# Saccharomyces cerevisiae RPS0B (Small ribosomal subunit protein uS2B)

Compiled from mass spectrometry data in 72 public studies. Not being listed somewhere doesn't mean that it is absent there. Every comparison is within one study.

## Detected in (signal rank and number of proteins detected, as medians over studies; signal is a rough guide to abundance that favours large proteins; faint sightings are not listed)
  cultured cells | no. 150 of 3000 (63 studies, middle half 46 to 400)
  yeast bread (Triticum aestivum with Saccharomyces cerevisiae) | no. 130 of 1400 (1 study)

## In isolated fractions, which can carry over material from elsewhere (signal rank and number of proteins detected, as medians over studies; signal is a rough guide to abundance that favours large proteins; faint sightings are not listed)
  cultured cells, size-exclusion fraction 5 (high molecular weight) | no. 3 of 610 (1 study)
  cultured cells, size-exclusion fraction 6 (high molecular weight) | no. 3 of 580 (1 study)
  cultured cells, 24,000 g pellet | no. 21 of 3400 (1 study)
  cultured cells, 78,000 g pellet | no. 22 of 2800 (1 study)
  cultured cells, 1,000 g pellet | no. 31 of 3900 (1 study)
  cultured cells, pellet fraction (high molecular weight complexes) | no. 15 of 830 (1 study)
  cultured cells, cytosol | no. 29 of 2600 (1 study)
  cultured cells, 12,000 g pellet | no. 37 of 3600 (1 study)
  cultured cells, 6,000 g pellet | no. 41 of 4000 (1 study)
  cultured cells, 3,000 g pellet | no. 45 of 3900 (1 study)
  cultured cells, soluble fraction | no. 38 of 1800 (3 studies, 16 to 54)
  cultured cells, nucleus | no. 60 of 3400 (1 study)
  cultured cells, heavy polysome fraction F5 | no. 120 of 680 (1 study)
  cultured cells, polysome fraction F4 | no. 160 of 810 (1 study)
  cultured cells, polysome fraction F3 | no. 160 of 840 (1 study)
  cultured cells, vacuolar membrane | no. 310 of 2600 (1 study)
  cultured cells, chromatin | no. 420 of 4300 (2 studies, 410 to 440)
  cultured cells, polysome fraction F2 (disomes) | no. 220 of 920 (1 study)
  cultured cells, monosome fraction F1 | no. 270 of 1000 (1 study)
  cultured cells, insoluble fraction | no. 520 of 3000 (2 studies, 69 to 960)

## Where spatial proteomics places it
  ribosome | yeast cells

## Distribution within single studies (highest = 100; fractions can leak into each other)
  fractions of cultured cells: 100 kDa filter retentate 100, 50 kDa filter retentate 50
  fractions of cultured cells: 78,000 g pellet 100, 24,000 g pellet 39, cytosol 36, 1,000 g pellet 26, down to 6,000 g pellet 16

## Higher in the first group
  sucrose gradient fractions of formaldehyde-crosslinked cytoplasmic extracts from Saccharomyces cerevisiae BY4741 cells | 10 mM 3-AT (15 min) vs untreated, monosome fraction | 8.1× (n=4)
  Saccharomyces cerevisiae BY4741 cells grown in YPD | tif51A-3 eIF5A mutant vs wild-type, both at 25°C | 1.6× (n=3)

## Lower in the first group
  wild-type Saccharomyces cerevisiae cells grown in SCD medium | tunicamycin (4 h) vs untreated | 1.8× (n=4)
  whole-cell extract of alpha-factor G1-arrested Saccharomyces cerevisiae cells | Zeocin vs untreated, in nhp6a nhp6b double deletion cells | 1.4× (n=3)
  clarified lysate of Saccharomyces cerevisiae BY4742 cells from log-phase culture | desiccated and rehydrated soluble fraction vs total lysate | 3.3× (n=3)
  whole-cell homogenate of Saccharomyces cerevisiae (strain SSY122) cells grown in SCD medium | 2 ug/ml tunicamycin (3 h) vs untreated | 1.9× (n=3)

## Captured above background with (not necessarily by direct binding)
  anti-FLAG pull-downs from Saccharomyces cerevisiae cells | FLAG-tagged Jlp2 pull-down vs HA-tagged Jlp2 control | 14× (n=4)